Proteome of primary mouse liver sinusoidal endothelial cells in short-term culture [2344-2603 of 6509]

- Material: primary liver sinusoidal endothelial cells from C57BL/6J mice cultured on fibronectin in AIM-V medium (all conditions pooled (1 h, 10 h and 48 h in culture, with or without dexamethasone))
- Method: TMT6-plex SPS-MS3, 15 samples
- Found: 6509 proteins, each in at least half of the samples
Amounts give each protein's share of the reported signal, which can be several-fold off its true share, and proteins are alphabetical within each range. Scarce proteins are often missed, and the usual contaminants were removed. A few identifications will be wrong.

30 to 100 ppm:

| gene | name |
| --- | --- |
| Abcf2 | ATP-binding cassette sub-family F member 2 |
| Abraxas2 | BRISC complex subunit Abraxas 2 |
| Acaa1b | 3-ketoacyl-CoA thiolase B, peroxisomal |
| Acaca | Acetyl-CoA carboxylase 1 |
| Acap3 | Arf-GAP with coiled-coil, ANK repeat and PH domain-containing protein |
| Acsm1 | Acyl-coenzyme A synthetase ACSM1, mitochondrial |
| Adam17 | Disintegrin and metalloproteinase domain-containing protein 17 |
| Adgre1 | Adhesion G protein-coupled receptor E1 |
| Adpgk | ADP-dependent glucokinase |
| Adrm1 | Proteasomal ubiquitin receptor ADRM1 |
| Afg2a | ATPase family gene 2 protein homolog A |
| Ahctf1 | Protein ELYS |
| Akr1e2 | 1,5-anhydro-D-fructose reductase |
| Aldh16a1 | Aldehyde dehydrogenase family 16 member A1 |
| Apip | Methylthioribulose-1-phosphate dehydratase |
| App | Amyloid-beta precursor protein |
| Arhgap23 | Rho GTPase-activating protein 23 |
| Arhgap27 | Rho GTPase-activating protein 27 |
| Arid4a | AT-rich interactive domain-containing protein 4A |
| Arl8b | ADP-ribosylation factor-like protein 8B |
| Armc8 | Armadillo repeat-containing protein 8 |
| Asph | Aspartyl/asparaginyl beta-hydroxylase |
| Atad1 | Outer mitochondrial transmembrane helix translocase |
| B4galt1 | Beta-1,4-galactosyltransferase 1 |
| Bag3 | BAG family molecular chaperone regulator 3 |
| Bcam | Basal cell adhesion molecule |
| Bphl | Serine hydrolase BPHL |
| Brox | BRO1 domain-containing protein BROX |
| Btf3 | Transcription factor BTF3 |
| Bud31 | Protein BUD31 homolog |
| Bzw2 | eIF5-mimic protein 1 |
| Casp3 | Caspase-3 |
| Cbr3 | Carbonyl reductase [NADPH] 3 |
| Cc2d1b | Coiled-coil and C2 domain-containing protein 1B |
| Ccdc9 | Coiled-coil domain-containing protein 9 |
| Cd68 | Macrosialin |
| Cdc42ep4 | Cdc42 effector protein 4 |
| Ces2a | Pyrethroid hydrolase Ces2a |
| Chm | Rab proteins geranylgeranyltransferase component A 1 |
| Chp1 | Calcineurin B homologous protein 1 |
| Cisd1 | CDGSH iron-sulfur domain-containing protein 1 |
| Clcc1 | Chloride channel CLIC-like protein 1 |
| Clptm1l | Lipid scramblase CLPTM1L |
| Clpx | ATP-dependent clpX-like chaperone, mitochondrial |
| Cnot9 | CCR4-NOT transcription complex subunit 9 |
| Cnpy3 | Protein canopy homolog 3 |
| Cog4 | Conserved oligomeric Golgi complex subunit 4 |
| Commd2 | COMM domain-containing protein 2 |
| Cpsf3 | Cleavage and polyadenylation specificity factor subunit 3 |
| Crebbp | Histone lysine acetyltransferase CREBBP |
| Cryzl1 | Quinone oxidoreductase-like protein 1 |
| Csnk1a1 | Casein kinase I isoform alpha |
| Ctcf | Transcriptional repressor CTCF |
| Ctsf | Cathepsin F |
| Cwf19l1 | CWF19-like protein 1 |
| Cybb | NADPH oxidase 2 |
| Cyp2e1 | Cytochrome P450 2E1 |
| Cyth1 | Cytohesin-1 |
| D17h6s53e | Uncharacterized protein C6orf47 homolog |
| Dag1 | Dystroglycan 1 |
| Dapk2 | Death-associated protein kinase 2 |
| Dennd6a | Protein DENND6A |
| Dglucy | D-glutamate cyclase, mitochondrial |
| Dido1 | Death-inducer obliterator 1 |
| Dip2b | Disco-interacting protein 2 homolog B |
| Dis3l2 | DIS3-like exonuclease 2 |
| Dkc1 | H/ACA ribonucleoprotein complex subunit DKC1 |
| Dmgdh | Dimethylglycine dehydrogenase, mitochondrial |
| Dmxl1 | DmX-like protein 1 |
| Dnaja3 | DnaJ homolog subfamily A member 3, mitochondrial |
| Dnajb6 | DnaJ homolog subfamily B member 6 |
| Dnajc5 | DnaJ homolog subfamily C member 5 |
| Dok1 | Docking protein 1 |
| Dpagt1 | UDP-N-acetylglucosamine--dolichyl-phosphate N-acetylglucosaminephosphotransferase |
| Dpp8 | Dipeptidyl peptidase 8 |
| Ece1 | Endothelin-converting enzyme 1 |
| Efl1 | Elongation factor-like GTPase 1 |
| Eif4e | Eukaryotic translation initiation factor 4E |
| Emc7 | Endoplasmic reticulum membrane protein complex subunit 7 |
| Eml3 | Echinoderm microtubule-associated protein-like 3 |
| Engase | Cytosolic endo-beta-N-acetylglucosaminidase |
| Ethe1 | Persulfide dioxygenase ETHE1, mitochondrial |
| Exoc3l1 | Exocyst complex component 3-like protein |
| Exosc10 | Exosome complex component 10 |
| Fam32a | Protein FAM32A |
| Fam3c | Protein FAM3C |
| Fam91a1 | Protein FAM91A1 |
| Farsa | Phenylalanine--tRNA ligase alpha subunit |
| Fcsk | L-fucose kinase |
| Fdps | Farnesyl pyrophosphate synthase |
| Fmr1 | Fragile X messenger ribonucleoprotein 1 |
| Fnbp1l | Formin-binding protein 1-like |
| Fnta | Protein farnesyltransferase/geranylgeranyltransferase type-1 subunit alpha |
| Frmd4b | FERM domain-containing protein 4B |
| Gabarapl2 | Gamma-aminobutyric acid receptor-associated protein-like 2 |
| Gabpa | GA-binding protein alpha chain |
| Galc | Galactocerebrosidase |
| Gc | Vitamin D-binding protein |
| Gfus | GDP-L-fucose synthase |
| Ggps1 | Geranylgeranyl pyrophosphate synthase |
| Gltp | Glycolipid transfer protein |
| Glyr1 | Cytokine-like nuclear factor N-PAC |
| Gnb4 | Guanine nucleotide-binding protein subunit beta-4 |
| Gpr155 | Lysosomal cholesterol signaling protein |
| Grk2 | Beta-adrenergic receptor kinase 1 |
| Gypc | Glycophorin-C |
| H2-Q7/H2-Q9 | H-2 class I histocompatibility antigen, Q7 alpha chain |
| H3-3a/H3-5 | Histone H3.3 |
| Haao | 3-hydroxyanthranilate 3,4-dioxygenase |
| Hacd3 | Very-long-chain (3R)-3-hydroxyacyl-CoA dehydratase 3 |
| Herc4 | Probable E3 ubiquitin-protein ligase HERC4 |
| Hgsnat | Heparan-alpha-glucosaminide N-acetyltransferase |
| Hmga2 | High mobility group protein HMGI-C |
| Hmgb3 | High mobility group protein B3 |
| Hnrnph2 | Heterogeneous nuclear ribonucleoprotein H2 |
| Hsd17b12 | Very-long-chain 3-oxoacyl-CoA reductase |
| Htra2 | Serine protease HTRA2, mitochondrial |
| Igbp1 | Immunoglobulin-binding protein 1 |
| Igfbp7 | Insulin-like growth factor-binding protein 7 |
| Igkc | Immunoglobulin kappa constant |
| Ikbkb | Inhibitor of nuclear factor kappa-B kinase subunit beta |
| Inpp5k | Inositol polyphosphate 5-phosphatase K |
| Irf2bp2 | Interferon regulatory factor 2-binding protein 2 |
| Isoc1 | Isochorismatase domain-containing protein 1 |
| Itgal | Integrin alpha-L |
| Itgb2 | Integrin beta-2 |
| Khk | Ketohexokinase |
| Ksr1 | Kinase suppressor of Ras 1 |
| Lama4 | Laminin subunit alpha-4 |
| Larp4 | La-related protein 4 |
| Lcmt1 | Leucine carboxyl methyltransferase 1 |
| Lrp1 | Prolow-density lipoprotein receptor-related protein 1 |
| Lsm12 | Protein LSM12 |
| Luc7l3 | Luc7-like protein 3 |
| Ly6e | Lymphocyte antigen 6E |
| Lyrm4 | LYR motif-containing protein 4 |
| Lyve1 | Lymphatic vessel endothelial hyaluronic acid receptor 1 |
| Lyz2 | Lysozyme C-2 |
| Lztfl1 | Leucine zipper transcription factor-like protein 1 |
| Man1a1 | Mannosyl-oligosaccharide 1,2-alpha-mannosidase IA |
| Mapre2 | Microtubule-associated protein RP/EB family member 2 |
| Mcm2 | DNA replication licensing factor MCM2 |
| Mcm7 | DNA replication licensing factor MCM7 |
| Morf4l1 | Mortality factor 4-like protein 1 |
| Mtch2 | Mitochondrial carrier homolog 2 |
| Nagpa | N-acetylglucosamine-1-phosphodiester alpha-N-acetylglucosaminidase |
| Naxd | ATP-dependent (S)-NAD(P)H-hydrate dehydratase |
| Naxe | NAD(P)H-hydrate epimerase |
| Nbas | Neuroblastoma amplified sequence |
| Ncoa5 | Nuclear receptor coactivator 5 |
| Ncstn | Nicastrin |
| Ndufb7 | NADH dehydrogenase [ubiquinone] 1 beta subcomplex subunit 7 |
| Nedd4l | E3 ubiquitin-protein ligase NEDD4-like |
| Niban1 | Protein Niban 1 |
| Nisch | Nischarin |
| Nudcd1 | NudC domain-containing protein 1 |
| Nudt5 | ADP-sugar pyrophosphatase |
| Nufip2 | FMR1-interacting protein NUFIP2 |
| Nup50 | Nuclear pore complex protein Nup50 |
| Oasl2 | 2'-5'-oligoadenylate synthase-like protein 2 |
| Ogt | UDP-N-acetylglucosamine--peptide N-acetylglucosaminyltransferase 110 kDa subunit |
| Optn | Optineurin |
| Osbpl8 | Oxysterol-binding protein-related protein 8 |
| Pdcl3 | Phosducin-like protein 3 |
| Pdhx | Pyruvate dehydrogenase protein X component, mitochondrial |
| Pgam5 | Serine/threonine-protein phosphatase PGAM5, mitochondrial |
| Pgm2l1 | Glucose 1,6-bisphosphate synthase |
| Phf5a | PHD finger-like domain-containing protein 5A |
| Phpt1 | 14 kDa phosphohistidine phosphatase |
| Pip4p1 | Type 1 phosphatidylinositol 4,5-bisphosphate 4-phosphatase |
| Pklr | Pyruvate kinase PKLR |
| Pla2g15 | Lysosomal phospholipase A and acyltransferase |
| Plekhg1 | Pleckstrin homology domain containing, family G (with RhoGef domain) member 1 |
| Plod3 | Multifunctional procollagen lysine hydroxylase and glycosyltransferase LH3 |
| Pmpca | Mitochondrial-processing peptidase subunit alpha |
| Polr2e | DNA-directed RNA polymerases I, II, and III subunit RPABC1 |
| Polr2g | DNA-directed RNA polymerase II subunit RPB7 |
| Ppic | Peptidyl-prolyl cis-trans isomerase C |
| Ppie | Peptidyl-prolyl cis-trans isomerase E |
| Ppih | Peptidyl-prolyl cis-trans isomerase |
| Prkcb | Protein kinase C beta type |
| Prkce | Protein kinase C epsilon type |
| Prodh | Proline dehydrogenase 1, mitochondrial |
| Psmb10 | Proteasome subunit beta type-10 |
| Psmb6 | Proteasome subunit beta type-6 |
| Psmb9 | Proteasome subunit beta type-9 |
| Pspc1 | Paraspeckle component 1 |
| Pygm | Glycogen phosphorylase, muscle form |
| Rab27a | Ras-related protein Rab-27A |
| Rab3b | Ras-related protein Rab-3B |
| Rab5a | Ras-related protein Rab-5A |
| Rab9a | Ras-related protein Rab-9A |
| Rad50 | DNA repair protein RAD50 |
| Rasa1 | Ras GTPase-activating protein 1 |
| Rbbp6 | E3 ubiquitin-protein ligase RBBP6 |
| Rbm12 | RNA-binding protein 12 |
| Rbm26 | RNA-binding protein 26 |
| Rcsd1 | CapZ-interacting protein |
| Rexo2 | Oligoribonuclease, mitochondrial |
| Rin3 | Ras and Rab interactor 3 |
| Rnf114 | E3 ubiquitin-protein ligase RNF114 |
| Rpl36 | Large ribosomal subunit protein eL36 |
| Rps21 | Small ribosomal subunit protein eS21 |
| Rps6ka1 | Ribosomal protein S6 kinase alpha-1 |
| Rps6ka4 | Ribosomal protein S6 kinase alpha-4 |
| Rsf1 | Remodeling and spacing factor 1 |
| Samm50 | Sorting and assembly machinery component 50 homolog |
| Saraf | Store-operated calcium entry-associated regulatory factor |
| Sccpdh | Saccharopine dehydrogenase-like oxidoreductase |
| Scyl1 | N-terminal kinase-like protein |
| Selenof | Selenoprotein F |
| Sh3kbp1 | SH3 domain-containing kinase-binding protein 1 |
| Skic8 | Superkiller complex protein 8 |
| Smarca2 | SWI/SNF-related matrix-associated actin-dependent regulator of chromatin subfamily A member 2 |
| Smpd2 | Sphingomyelin phosphodiesterase 2 |
| Snrnp40 | U5 small nuclear ribonucleoprotein 40 kDa protein |
| Snrpf | Small nuclear ribonucleoprotein F |
| Sp110 | Sp110 nuclear body protein |
| Spcs1 | Signal peptidase complex subunit 1 |
| Srm | Spermidine synthase |
| Srsf11 | Serine and arginine-rich splicing factor 11 |
| Stat2 | Signal transducer and activator of transcription 2 |
| Steap4 | Metalloreductase STEAP4 |
| Stx3 | Syntaxin-3 |
| Stx4 | Syntaxin-4 |
| Stx6 | Syntaxin-6 |
| Stxbp2 | Syntaxin-binding protein 2 |
| Synrg | Synergin gamma |
| Tbc1d1 | TBC1 domain family member 1 |
| Tcirg1 | V-type proton ATPase subunit a |
| Tgoln1/Tgoln2 | Trans-Golgi network integral membrane protein 1 |
| Tmem201 | Transmembrane protein 201 |
| Tmem63a | Mechanosensitive cation channel TMEM63A |
| Tmppe | Transmembrane protein with metallophosphoesterase domain |
| Tomm34 | Mitochondrial import receptor subunit TOM34 |
| Tpm3 | Tropomyosin 3, gamma |
| Tradd | Tumor necrosis factor receptor type 1-associated DEATH domain protein |
| Trappc9 | Trafficking protein particle complex subunit 9 |
| Trim47 | E3 ubiquitin-protein ligase TRIM47 |
| Trim56 | E3 ubiquitin-protein ligase TRIM56 |
| Tuba4a | Tubulin alpha-4A chain |
| U2af1 | Splicing factor U2AF 35 kDa subunit |
| Ube2v2 | Ubiquitin-conjugating enzyme E2 variant 2 |
| Ubqln2 | Ubiquilin-2 |
| Ubr1 | E3 ubiquitin-protein ligase UBR1 |
| Ubxn6 | UBX domain-containing protein 6 |
| Unc45a | Protein unc-45 homolog A |
| Unk | RING finger protein unkempt homolog |
| Ushbp1 | Harmonin-binding protein USHBP1 |
| Usp39 | Ubiquitin carboxyl-terminal hydrolase 39 |
| Vps16 | Vacuolar protein sorting-associated protein 16 homolog |
| Vps39 | Vam6/Vps39-like protein |
| Vps53 | Vacuolar protein sorting-associated protein 53 homolog |
| Vrk1 | Serine/threonine-protein kinase VRK1 |
| Washc1 | WASH complex subunit 1 |
| Ylpm1 | YLP motif-containing protein 1 |
| Ythdf3 | YTH domain-containing family protein 3 |
| Zc3h18 | Zinc finger CCCH domain-containing protein 18 |
| Zfpl1 | Zinc finger protein-like 1 |
| Zzef1 | Zinc finger ZZ-type and EF-hand domain-containing protein 1 |